# NCU01100 – SEP-domain-containing protein, Neurospora crassa

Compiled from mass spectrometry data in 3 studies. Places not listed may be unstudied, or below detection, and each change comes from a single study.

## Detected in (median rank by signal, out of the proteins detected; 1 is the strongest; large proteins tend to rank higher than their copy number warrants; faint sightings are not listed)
conidia	#580 of 3600 (1 study)
cultured cells	#970 of 3200 (2 studies, 920 to 1000)
mycelium	#1000 of 3600 (1 study)